# COR15A (Protein COLD-REGULATED 15A, chloroplastic) in Arabidopsis thaliana [Q42512]

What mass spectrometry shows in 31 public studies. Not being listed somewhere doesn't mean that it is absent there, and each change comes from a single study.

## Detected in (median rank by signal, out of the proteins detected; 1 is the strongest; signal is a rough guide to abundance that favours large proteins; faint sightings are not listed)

- leaf; #290 of 2100 (15 studies, middle half 150 to 560)
- whole plant; #870 of 4500 (2 studies, 820 to 920)
- seedling; #1900 of 5100 (4 studies, 1600 to 2900)
- leaf epidermis; #2500 of 3700 (1 study)

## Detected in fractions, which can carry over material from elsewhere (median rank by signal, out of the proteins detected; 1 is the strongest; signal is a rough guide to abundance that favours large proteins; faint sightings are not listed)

- leaf, endogenous peptides; #23 of 180 (1 study)
- leaf, membranes; #680 of 2600 (1 study)

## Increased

- dry seeds of Arabidopsis thaliana; YFP-AFP2 overexpression vs dwa1 dwa2 double mutant, both in dwa1 dwa2 background: quantified only in YFP-AFP2 dwa1 dwa2 (n=3)
- rosette leaves of Arabidopsis thaliana Col-0 plants; combined high light and chilling stress (72 h) vs control conditions, in Col-0: 2.1-fold (n=3)
- rosette leaves of Arabidopsis thaliana spsa1 mutant plants; combined high light and chilling stress (72 h) vs control conditions, in spsa1 mutant: 5.7-fold (n=3)
- leaves of hydroponically grown Arabidopsis thaliana plants carrying dexamethasone-inducible HvCKX2 (DEX:CKX); cold (5 °C, 7 days) at low light vs 20 °C at standard light, both with dexamethasone: 3.5-fold
- leaves of hydroponically grown Arabidopsis thaliana plants carrying dexamethasone-inducible HvCKX2 (DEX:CKX); cold (5 °C, 7 days) in the dark vs 20 °C at standard light, both with dexamethasone: 2.1-fold
- apoplastic cell wall-associated proteins extracted with CaCl2 from rosettes of Arabidopsis thaliana accession Col-0; cold acclimation vs non-acclimated: 11-fold (n=4)
- whole seedlings of Arabidopsis thaliana Col-0 grown 3 days in the dark; 72 h white light vs 0 h (etiolated): 9.3-fold (n=3)
- 12-day-old Arabidopsis thaliana seedlings; snap33-1 mutant vs wild type: 2.5-fold (n=3)
- Arabidopsis thaliana cell suspension cultures; light-grown vs dark-grown: quantified only in light (n=4)

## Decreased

- leaves of mature rosette of Arabidopsis thaliana; ciaf1-1 mutant vs wild type Col-0: 2-fold (n=2)
- rosette leaves of hydroponically grown Arabidopsis thaliana Col-0 plants; iron deficiency vs control: 2.3-fold (n=4)
- rosette leaves of hydroponically grown Arabidopsis thaliana Col-0 plants; simultaneous copper and iron deficiency vs control: 1.7-fold (n=4)
- leaves of Arabidopsis thaliana plants; hypk-1 mutant vs wild type: 3.1-fold (n=3)
- leaves of Arabidopsis thaliana plants; hypk-3 mutant vs wild type: 2.2-fold (n=3)
- leaves of 28-day-old Arabidopsis thaliana plants; pNHP1 line vs wild type: 15-fold (n=3)
- leaves of 28-day-old Arabidopsis thaliana plants; pNHP2 line vs wild type: 11-fold (n=3)